## rpoA – DNA-directed RNA polymerase subunit alpha in Bacillus subtilis

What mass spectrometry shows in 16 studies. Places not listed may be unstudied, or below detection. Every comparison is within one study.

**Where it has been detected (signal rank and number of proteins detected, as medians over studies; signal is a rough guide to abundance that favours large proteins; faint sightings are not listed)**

* spores [#46 of 1500 (2 studies, 39 to 54)]
* spores and germinating cells [#57 of 1500 (1 study)]
* pellicle biofilm [#93 of 2500 (1 study)]
* cultured cells [#91 of 1600 (9 studies, middle half 62 to 140)]

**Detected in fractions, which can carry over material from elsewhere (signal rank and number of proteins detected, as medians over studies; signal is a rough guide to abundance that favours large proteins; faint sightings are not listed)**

* cultured cells, soluble fraction [#33 of 1700 (1 study)]
* cultured cells, cytosol [#64 of 930 (2 studies, 47 to 81)]
* cultured cells, culture medium [#160 of 1300 (1 study)]

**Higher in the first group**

* Bacillus subtilis cultures grown in LB medium at 37 °C; ymcA deletion vs wild type, before heat shock: 2.2x (n=3)

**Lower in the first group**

* Bacillus subtilis PY79 wild-type cells; 3% ethanol (60 min) vs untreated: 1.6x (n=3)
* Bacillus subtilis PY79 cells with clean deletion of rsbRA-rsbS and all other stressosome components; 3% ethanol (60 min) vs untreated, in stressosome deletion strain: 1.5x (n=3)
* Bacillus subtilis PY79 cells with stop codons in rsbRA and rsbS and deletion of other stressosome components; 3% ethanol (60 min) vs untreated, in rsbRA/rsbS stop-codon strain: 1.8x (n=3)
* Bacillus subtilis 168 cells grown in LB; transition phase vs late exponential phase, ymcA deletion: 1.5x (n=4)